**Proteome of human iris tissue from glaucoma surgery and donor eyes [1-460 of 2765]**

Iris tissue was collected by peripheral iridectomy during trabeculectomy in adults with primary angle closure glaucoma, in which the peripheral iris blocks the drainage angle and raises eye pressure. Control iris came from eye bank donor eyes without eye disease, taken within hours of death and frozen a day or more later. Because each patient's sample was tiny, patient irises were pooled before protein extraction, and this page combines glaucoma and control material.

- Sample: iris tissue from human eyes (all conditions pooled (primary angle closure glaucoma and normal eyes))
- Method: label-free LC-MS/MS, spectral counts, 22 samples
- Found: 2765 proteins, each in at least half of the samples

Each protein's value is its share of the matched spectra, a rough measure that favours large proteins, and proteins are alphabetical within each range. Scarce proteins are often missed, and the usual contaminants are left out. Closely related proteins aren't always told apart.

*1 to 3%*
- MYH11 Myosin-11

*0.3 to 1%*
- ACTB Actin, cytoplasmic 1
- ACTN4 Alpha-actinin-4
- AHNAK Neuroblast differentiation-associated protein AHNAK
- ALB Albumin
- BGN Biglycan
- CLTC Clathrin heavy chain 1
- COL6A3 Collagen alpha-3(VI) chain
- DYNC1H1 Cytoplasmic dynein 1 heavy chain 1
- FBN1 Fibrillin-1
- FLNA Filamin-A
- GAPDH Glyceraldehyde-3-phosphate dehydrogenase
- HSPG2 Basement membrane-specific heparan sulfate proteoglycan core protein
- LAMA5 Laminin subunit alpha-5
- LAMC1 Laminin subunit gamma-1
- LMNA Prelamin-A/C
- LRP1 Prolow-density lipoprotein receptor-related protein 1
- MYH9 Myosin-9
- PKM Pyruvate kinase PKM
- PLEC Plectin
- SPTAN1 Spectrin alpha chain, non-erythrocytic 1
- SPTBN1 Spectrin beta chain, non-erythrocytic 1
- TLN1 Talin-1
- UTRN Utrophin
- VAT1 Synaptic vesicle membrane protein VAT-1 homolog
- VIM Vimentin

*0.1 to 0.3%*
- A2M Alpha-2-macroglobulin
- ACAT1 Acetyl-CoA acetyltransferase, mitochondrial
- ACO2 Aconitate hydratase, mitochondrial
- ACTA2 Actin, aortic smooth muscle
- ACTN1 Alpha-actinin-1
- AGL Glycogen debranching enzyme
- AGRN Agrin
- AKAP12 A-kinase anchor protein 12
- ALDH1A1 Aldehyde dehydrogenase 1A1
- ALDH1L2 Mitochondrial 10-formyltetrahydrofolate dehydrogenase
- ALDH2 Aldehyde dehydrogenase, mitochondrial
- ALDH7A1 Alpha-aminoadipic semialdehyde dehydrogenase
- ALDOA Fructose-bisphosphate aldolase A
- ANXA2 Annexin A2
- ANXA5 Annexin A5
- ANXA6 Annexin A6
- ASPH Aspartyl/asparaginyl beta-hydroxylase
- ATIC Bifunctional purine biosynthesis protein ATIC
- ATP1A1 Sodium/potassium-transporting ATPase subunit alpha-1
- ATP2A2 Sarcoplasmic/endoplasmic reticulum calcium ATPase 2
- ATP2B4 Plasma membrane calcium-transporting ATPase 4
- ATP5F1A ATP synthase F(1) complex subunit alpha, mitochondrial
- ATP5F1B ATP synthase F(1) complex subunit beta, mitochondrial
- ATP6V0A1 V-type proton ATPase 116 kDa subunit a 1
- ATP6V1A V-type proton ATPase catalytic subunit A
- CALD1 Caldesmon
- CALM1/CALM2/CALM3 Calmodulin-1
- CALR Calreticulin
- CANX Calnexin
- CBR1 Carbonyl reductase [NADPH] 1
- CCT2 T-complex protein 1 subunit beta
- CCT8 T-complex protein 1 subunit theta
- CES1 Liver carboxylesterase 1
- CKAP4 Cytoskeleton-associated protein 4
- CKB Creatine kinase B-type
- COL12A1 Collagen alpha-1(XII) chain
- COL18A1 Collagen alpha-1(XVIII) chain
- COL4A2 Collagen alpha-2(IV) chain
- COL6A1 Collagen alpha-1(VI) chain
- COL6A2 Collagen alpha-2(VI) chain
- CP Ceruloplasmin
- CRYAB Alpha-crystallin B chain
- CSPG4 Chondroitin sulfate proteoglycan 4
- CTNNA1 Catenin alpha-1
- CTNNB1 Catenin beta-1
- CTSD Cathepsin D
- CYP1B1 Cytochrome P450 1B1
- DCN Decorin
- DCTN1 Dynactin subunit 1
- DES Desmin
- DHX9 ATP-dependent RNA helicase A
- DPYSL2 Dihydropyrimidinase-related protein 2
- DPYSL3 Dihydropyrimidinase-related protein 3
- DSP Desmoplakin
- EEF1A1/EEF1A1P5 Elongation factor 1-alpha 1
- EEF2 Elongation factor 2
- EMILIN1 EMILIN-1
- ENO1 Alpha-enolase
- ENO2 Gamma-enolase
- EPB41L2 Band 4.1-like protein 2
- ESD S-formylglutathione hydrolase
- ESYT1 Extended synaptotagmin-1
- FAM129A Protein Niban
- FGB Fibrinogen beta chain
- FGG Fibrinogen gamma chain
- FLNB Filamin-B
- FLNC Filamin-C
- GANAB Neutral alpha-glucosidase AB
- GDI2 Rab GDP dissociation inhibitor beta
- GNAI2 Guanine nucleotide-binding protein G(i) subunit alpha-2
- GPI Glucose-6-phosphate isomerase
- GPNMB Transmembrane glycoprotein NMB
- GSN Gelsolin
- GSTP1 Glutathione S-transferase P
- H4C1 Histone H4
- HADHA Trifunctional enzyme subunit alpha, mitochondrial
- HADHB Trifunctional enzyme subunit beta, mitochondrial
- HBA1 Hemoglobin subunit alpha
- HBB Hemoglobin subunit beta
- HK1 Hexokinase-1
- HSP90AA1 Heat shock protein HSP 90-alpha
- HSP90AB1 Heat shock protein HSP 90-beta
- HSP90B1 Endoplasmin
- HSPA1A/HSPA1B Heat shock 70 kDa protein 1A
- HSPA5 78 kDa glucose-regulated protein
- HSPA8 Heat shock cognate 71 kDa protein
- HSPA9 Stress-70 protein, mitochondrial
- HSPB1 Heat shock protein beta-1
- HSPD1 60 kDa heat shock protein, mitochondrial
- ILVBL Acetolactate synthase-like protein
- IMMT MICOS complex subunit MIC60
- IQGAP1 Ras GTPase-activating-like protein IQGAP1
- IQGAP2 Ras GTPase-activating-like protein IQGAP2
- ITGA6 Integrin alpha-6
- ITGB1 Integrin beta-1
- ITPR1 Inositol 1,4,5-trisphosphate-gated calcium channel ITPR1
- KANK2 KN motif and ankyrin repeat domain-containing protein 2
- KTN1 Kinectin
- LAMB1 Laminin subunit beta-1
- LAMB2 Laminin subunit beta-2
- LDHA L-lactate dehydrogenase A chain
- LDHB L-lactate dehydrogenase B chain
- LGALS1 Galectin-1
- LMNB2 Lamin-B2
- LRPPRC Leucine-rich PPR motif-containing protein, mitochondrial
- MAP1B Microtubule-associated protein 1B
- MARCKS Myristoylated alanine-rich C-kinase substrate
- MSN Moesin
- MVP Major vault protein
- MYH10 Myosin-10
- MYL9 Myosin regulatory light polypeptide 9
- MYLK Myosin light chain kinase, smooth muscle
- MYO1C Unconventional myosin-Ic
- MYO5A Unconventional myosin-Va
- MYOF Myoferlin
- NDUFS1 NADH-ubiquinone oxidoreductase 75 kDa subunit, mitochondrial
- NID1 Nidogen-1
- NID2 Nidogen-2
- NPEPPS Puromycin-sensitive aminopeptidase
- NUMA1 Nuclear mitotic apparatus protein 1
- OGDH 2-oxoglutarate dehydrogenase complex component E1
- P4HB Protein disulfide-isomerase
- PADI2 Protein-arginine deiminase type-2
- PDCD6IP Programmed cell death 6-interacting protein
- PDIA3 Protein disulfide-isomerase A3
- PDIA6 Protein disulfide-isomerase A6
- PFKL ATP-dependent 6-phosphofructokinase, liver type
- PFKM ATP-dependent 6-phosphofructokinase, muscle type
- PGK1 Phosphoglycerate kinase 1
- PLCB4 1-phosphatidylinositol 4,5-bisphosphate phosphodiesterase beta-4
- PLS3 Plastin-3
- PRELP Prolargin
- PRKDC DNA-dependent protein kinase catalytic subunit
- PYGB Glycogen phosphorylase, brain form
- PYGL Glycogen phosphorylase, liver form
- RAB7A Ras-related protein Rab-7a
- RNH1 Ribonuclease inhibitor
- RPN1 Dolichyl-diphosphooligosaccharide--protein glycosyltransferase subunit 1
- RPN2 Dolichyl-diphosphooligosaccharide--protein glycosyltransferase subunit 2
- SDCBP Syntenin-1
- SDHA Succinate dehydrogenase [ubiquinone] flavoprotein subunit, mitochondrial
- SELENBP1 Methanethiol oxidase
- SEPTIN7 Septin-7
- SLC3A2 Amino acid transporter heavy chain SLC3A2
- SND1 Staphylococcal nuclease domain-containing protein 1
- SYNPO2 Synaptopodin-2
- TCP1 T-complex protein 1 subunit alpha
- TF Serotransferrin
- TGM2 Protein-glutamine gamma-glutamyltransferase 2
- TKT Transketolase
- TLN2 Talin-2
- TNS1 Tensin-1
- TPI1 Triosephosphate isomerase
- TUBA1A Tubulin alpha-1A chain
- TUBB4B Tubulin beta-4B chain
- UBA1 Ubiquitin-like modifier-activating enzyme 1
- UQCRC1 Cytochrome b-c1 complex subunit 1, mitochondrial
- VCL Vinculin
- VCP Transitional endoplasmic reticulum ATPase
- WDR1 WD repeat-containing protein 1
- XRCC5 X-ray repair cross-complementing protein 5
- XRCC6 X-ray repair cross-complementing protein 6

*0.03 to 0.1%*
- ACADM Medium-chain specific acyl-CoA dehydrogenase, mitochondrial
- ACADVL Very long-chain specific acyl-CoA dehydrogenase, mitochondrial
- ACO1 Cytoplasmic aconitate hydratase
- ACOT1/ACOT2 Acyl-coenzyme A thioesterase 1
- ACTR3 Actin-related protein 3
- ADD1 Alpha-adducin
- ADD3 Gamma-adducin
- ADH5 Alcohol dehydrogenase class-3
- AEBP1 Adipocyte enhancer-binding protein 1
- AHNAK2 Protein AHNAK2
- AKR1A1 Aldo-keto reductase family 1 member A1
- ALDH1B1 Aldehyde dehydrogenase X, mitochondrial
- ALDH4A1 Delta-1-pyrroline-5-carboxylate dehydrogenase, mitochondrial
- ALDH9A1 4-trimethylaminobutyraldehyde dehydrogenase
- ALDOC Fructose-bisphosphate aldolase C
- ANKFY1 Rabankyrin-5
- ANXA1 Annexin A1
- ANXA11 Annexin A11
- ANXA4 Annexin A4
- AP2A1 AP-2 complex subunit alpha-1
- AP2A2 AP-2 complex subunit alpha-2
- AP2B1 AP-2 complex subunit beta
- APEX1 DNA repair nuclease/redox regulator APEX1
- ASPN Asporin
- ASS1 Argininosuccinate synthase
- ATL3 Atlastin-3
- ATP5PO ATP synthase peripheral stalk subunit OSCP, mitochondrial
- ATP6V0D1 V-type proton ATPase subunit d 1
- ATP6V1B2 V-type proton ATPase subunit B, brain isoform
- BASP1 Brain acid soluble protein 1
- BCAM Basal cell adhesion molecule
- BLVRB Flavin reductase (NADPH)
- C3 Complement C3
- C4A/C4B Complement C4-A
- CACNA2D1 Voltage-dependent calcium channel subunit alpha-2/delta-1
- CAD Multifunctional protein CAD
- CAND1 Cullin-associated NEDD8-dissociated protein 1
- CAP1 Adenylyl cyclase-associated protein 1
- CAPG Macrophage-capping protein
- CAPN1 Calpain-1 catalytic subunit
- CAPN2 Calpain-2 catalytic subunit
- CAPZA2 F-actin-capping protein subunit alpha-2
- CAPZB F-actin-capping protein subunit beta
- CAST Calpastatin
- CAVIN1 Caveolae-associated protein 1
- CCT3 T-complex protein 1 subunit gamma
- CCT4 T-complex protein 1 subunit delta
- CCT6A T-complex protein 1 subunit zeta
- CCT7 T-complex protein 1 subunit eta
- CDC42 Cell division control protein 42 homolog
- CFL1 Cofilin-1
- CLIC1 Chloride intracellular channel protein 1
- CLU Clusterin
- CNDP2 Cytosolic non-specific dipeptidase
- CNP 2',3'-cyclic-nucleotide 3'-phosphodiesterase
- CNTN1 Contactin-1
- COL14A1 Collagen alpha-1(XIV) chain
- COL1A2 Collagen alpha-2(I) chain
- COL4A1 Collagen alpha-1(IV) chain
- COMT Catechol O-methyltransferase
- COPA Coatomer subunit alpha
- COPB2 Coatomer subunit beta'
- CPNE3 Copine-3
- CRYZ Quinone oxidoreductase
- CTNND1 Catenin delta-1
- CTSB Cathepsin B
- CYB5R1 NADH-cytochrome b5 reductase 1
- CYB5R3 NADH-cytochrome b5 reductase 3
- CYFIP1 Cytoplasmic FMR1-interacting protein 1
- DARS1 Aspartate--tRNA ligase, cytoplasmic
- DCTN2 Dynactin subunit 2
- DDB1 DNA damage-binding protein 1
- DDX1 ATP-dependent RNA helicase DDX1
- DDX17 Probable ATP-dependent RNA helicase DDX17
- DDX39B Spliceosome RNA helicase DDX39B
- DDX3X ATP-dependent RNA helicase DDX3X
- ECHS1 Enoyl-CoA hydratase, mitochondrial
- EEA1 Early endosome antigen 1
- EEF1D Elongation factor 1-delta
- EFTUD2 116 kDa U5 small nuclear ribonucleoprotein component
- EHD2 EH domain-containing protein 2
- EIF3A Eukaryotic translation initiation factor 3 subunit A
- EIF3B Eukaryotic translation initiation factor 3 subunit B
- EIF3C/EIF3CL Eukaryotic translation initiation factor 3 subunit C
- EMILIN2 EMILIN-2
- ENPP1 Ectonucleotide pyrophosphatase/phosphodiesterase family member 1
- EPB41L3 Band 4.1-like protein 3
- EPHX1 Epoxide hydrolase 1
- EPRS1 Bifunctional glutamate/proline--tRNA ligase
- ERLIN2 Erlin-2
- FARP1 FERM, ARHGEF and pleckstrin domain-containing protein 1
- FARSB Phenylalanine--tRNA ligase beta subunit
- FERMT2 Fermitin family homolog 2
- FGA Fibrinogen alpha chain
- FLOT1 Flotillin-1
- FLOT2 Flotillin-2
- FN1 Fibronectin
- FSCN1 Fascin
- GALM Galactose mutarotase
- GDI1 Rab GDP dissociation inhibitor alpha
- GJA1 Gap junction alpha-1 protein
- GLG1 Golgi apparatus protein 1
- GLUD1 Glutamate dehydrogenase 1, mitochondrial
- GNAS Guanine nucleotide-binding protein G(s) subunit alpha isoforms XLas
- GNB1 Guanine nucleotide-binding protein G(I)/G(S)/G(T) subunit beta-1
- GOT2 Aspartate aminotransferase, mitochondrial
- GPR143 G-protein coupled receptor 143
- GRN Progranulin
- GSTM3 Glutathione S-transferase Mu 3
- GSTO1 Glutathione S-transferase omega-1
- H2BC4/H2BC5/H2BC9/… Histone H2B type 1-C/E/F/G/I
- HEBP1 Heme-binding protein 1
- HIBADH 3-hydroxyisobutyrate dehydrogenase, mitochondrial
- HNRNPK Heterogeneous nuclear ribonucleoprotein K
- HNRNPM Heterogeneous nuclear ribonucleoprotein M
- HNRNPU Heterogeneous nuclear ribonucleoprotein U
- HSD17B10 3-hydroxyacyl-CoA dehydrogenase type-2
- HSD17B2 17-beta-hydroxysteroid dehydrogenase type 2
- HSD17B4 Peroxisomal multifunctional enzyme type 2
- HSPA4 Heat shock 70 kDa protein 4
- HUWE1 E3 ubiquitin-protein ligase HUWE1
- HYOU1 Hypoxia up-regulated protein 1
- IDH1 Isocitrate dehydrogenase [NADP] cytoplasmic
- IDH2 Isocitrate dehydrogenase [NADP], mitochondrial
- IGHG1 Immunoglobulin gamma-1 heavy chain
- ILF2 Interleukin enhancer-binding factor 2
- ILF3 Interleukin enhancer-binding factor 3
- ITGAV Integrin alpha-V
- ITGB4 Integrin beta-4
- ITIH5 Inter-alpha-trypsin inhibitor heavy chain H5
- KIF5B Kinesin-1 heavy chain
- KPNB1 Importin subunit beta-1
- LAMA4 Laminin subunit alpha-4
- LAP3 Cytosol aminopeptidase
- LMAN1 Protein ERGIC-53
- LMNB1 Lamin-B1
- LONP1 Lon protease homolog, mitochondrial
- LRRC47 Leucine-rich repeat-containing protein 47
- LTA4H Leukotriene A-4 hydrolase
- LUM Lumican
- MACROH2A1 Core histone macro-H2A.1
- MAOB Amine oxidase [flavin-containing] B
- MAP4 Microtubule-associated protein 4
- MAPK1 Mitogen-activated protein kinase 1
- MATR3 Matrin-3
- MCAM Cell surface glycoprotein MUC18
- MDH1 Malate dehydrogenase, cytoplasmic
- MDH2 Malate dehydrogenase, mitochondrial
- MLPH Melanophilin
- MRC2 C-type mannose receptor 2
- MTHFD1 C-1-tetrahydrofolate synthase, cytoplasmic
- MYL6 Myosin light polypeptide 6
- MYO1D Unconventional myosin-Id
- NAPA Alpha-soluble NSF attachment protein
- NCL Nucleolin
- NDUFV1 NADH dehydrogenase [ubiquinone] flavoprotein 1, mitochondrial
- NIT2 Omega-amidase NIT2
- NNT NAD(P) transhydrogenase, mitochondrial
- OLFML1 Olfactomedin-like protein 1
- OPA1 Dynamin-like GTPase OPA1, mitochondrial
- OXCT1 Succinyl-CoA:3-ketoacid coenzyme A transferase 1, mitochondrial
- PABPC1 Polyadenylate-binding protein 1
- PAPLN Papilin
- PARK7 Parkinson disease protein 7
- PCBP1 Poly(rC)-binding protein 1
- PCYOX1 Prenylcysteine oxidase 1
- PDHB Pyruvate dehydrogenase E1 component subunit beta, mitochondrial
- PDIA4 Protein disulfide-isomerase A4
- PEBP1 Phosphatidylethanolamine-binding protein 1
- PFKP ATP-dependent 6-phosphofructokinase, platelet type
- PFN1 Profilin-1
- PGAM1 Phosphoglycerate mutase 1
- PGD 6-phosphogluconate dehydrogenase, decarboxylating
- PGM1 Phosphoglucomutase-1
- PGM5 Phosphoglucomutase-like protein 5
- PGRMC1 Membrane-associated progesterone receptor component 1
- PHB Prohibitin
- PHB2 Prohibitin-2
- PHGDH D-3-phosphoglycerate dehydrogenase
- PLIN3 Perilipin-3
- PPA1 Inorganic pyrophosphatase
- PPIA Peptidyl-prolyl cis-trans isomerase A
- PPP1CB Serine/threonine-protein phosphatase PP1-beta catalytic subunit
- PPP2R1A Serine/threonine-protein phosphatase 2A 65 kDa regulatory subunit A alpha isoform
- PRDX1 Peroxiredoxin-1
- PRDX3 Thioredoxin-dependent peroxide reductase, mitochondrial
- PRDX5 Peroxiredoxin-5, mitochondrial
- PRDX6 Peroxiredoxin-6
- PRKCSH Glucosidase 2 subunit beta
- PRPF8 Pre-mRNA-processing-splicing factor 8
- PRPH Peripherin
- PSAP Prosaposin
- PSMC2 26S proteasome regulatory subunit 7
- PSMD1 26S proteasome non-ATPase regulatory subunit 1
- PSMD11 26S proteasome non-ATPase regulatory subunit 11
- PSMD2 26S proteasome non-ATPase regulatory subunit 2
- PSMD3 26S proteasome non-ATPase regulatory subunit 3
- PTBP1 Polypyrimidine tract-binding protein 1
- PYGM Glycogen phosphorylase, muscle form
- RAB14 Ras-related protein Rab-14
- RAB27A Ras-related protein Rab-27A
- RAB2A Ras-related protein Rab-2A
- RACK1 Small ribosomal subunit protein RACK1
- RAP1A Ras-related protein Rap-1A
- RARS1 Arginine--tRNA ligase, cytoplasmic
- RHOA Transforming protein RhoA
- RNPEP Aminopeptidase B
- RPL4 Large ribosomal subunit protein uL4
- RPL6 Large ribosomal subunit protein eL6
- RPL7 Large ribosomal subunit protein uL30
- RPLP0 Large ribosomal subunit protein uL10
- RRBP1 Ribosome-binding protein 1
- RTN4 Reticulon-4
- RUVBL1 RuvB-like 1
- RUVBL2 RuvB-like 2
- SAMHD1 Deoxynucleoside triphosphate triphosphohydrolase SAMHD1
- SEPTIN11 Septin-11
- SEPTIN2 Septin-2
- SEPTIN9 Septin-9
- SERPINH1 Serpin H1
- SF3B1 Splicing factor 3B subunit 1
- SHMT1 Serine hydroxymethyltransferase, cytosolic
- SLC25A11 Mitochondrial 2-oxoglutarate/malate carrier protein
- SLC25A12 Calcium-binding mitochondrial carrier protein Aralar1
- SLC25A13 Calcium-binding mitochondrial carrier protein Aralar2
- SLC25A24 Mitochondrial adenyl nucleotide antiporter SLC25A24
- SLC25A4 ADP/ATP translocase 1
- SLMAP Sarcolemmal membrane-associated protein
- SNRNP200 U5 small nuclear ribonucleoprotein 200 kDa helicase
- SNTB2 Beta-2-syntrophin
- SORBS1 Sorbin and SH3 domain-containing protein 1
- SQOR Sulfide:quinone oxidoreductase, mitochondrial
- SSB Lupus La protein
- STIP1 Stress-induced-phosphoprotein 1
- STOM Stomatin
- STOML2 Stomatin-like protein 2, mitochondrial
- STXBP1 Syntaxin-binding protein 1
- SUCLG2 Succinate--CoA ligase [GDP-forming] subunit beta, mitochondrial
- SYNM Synemin
- TAGLN Transgelin
- TAGLN2 Transgelin-2
- TFRC Transferrin receptor protein 1
- TGFBI Transforming growth factor-beta-induced protein ig-h3
- TINAGL1 Tubulointerstitial nephritis antigen-like
- TJP1 Tight junction protein 1
- TMOD1 Tropomodulin-1
- TMPO Lamina-associated polypeptide 2, isoforms beta/gamma
- TPM2 Tropomyosin beta chain
- TPP1 Tripeptidyl-peptidase 1
- TPR Nucleoprotein TPR
- TUBA1B Tubulin alpha-1B chain
- TUBB Tubulin beta chain
- TUFM Elongation factor Tu, mitochondrial
- TXNDC5 Thioredoxin domain-containing protein 5
- TYRP1 5,6-dihydroxyindole-2-carboxylic acid oxidase
- UGGT1 UDP-glucose:glycoprotein glucosyltransferase 1
- UGP2 UTP--glucose-1-phosphate uridylyltransferase
- UQCRC2 Cytochrome b-c1 complex subunit 2, mitochondrial
- USP5 Ubiquitin carboxyl-terminal hydrolase 5
- VARS1 Valine--tRNA ligase
- VCAM1 Vascular cell adhesion protein 1
- VDAC1 Non-selective voltage-gated ion channel VDAC1
- VDAC2 Non-selective voltage-gated ion channel VDAC2
- VDAC3 Non-selective voltage-gated ion channel VDAC3
- VPS13C Intermembrane lipid transfer protein VPS13C
- VPS35 Vacuolar protein sorting-associated protein 35
- VWF von Willebrand factor
- WARS1 Tryptophan--tRNA ligase, cytoplasmic
- YWHAB 14-3-3 protein beta/alpha
- YWHAE 14-3-3 protein epsilon
- YWHAQ 14-3-3 protein theta
- YWHAZ 14-3-3 protein zeta/delta

Smooth muscle myosin-11 leads the list, and smooth muscle actin and myosin light chain kinase also rank highly, which fits the iris sphincter and dilator muscles. Basement membrane and matrix proteins are also prominent: perlecan, laminins, agrin, collagen VI, fibrillin-1 and biglycan. Spectral counting tends to favour very large proteins such as AHNAK, plectin and dynein heavy chain, and albumin reflects blood in this vascular tissue. Values are each protein's share of all spectra, not absolute amounts. The replicates are partly repeat runs: each patient sample pooled six irises, and every sample was run twice.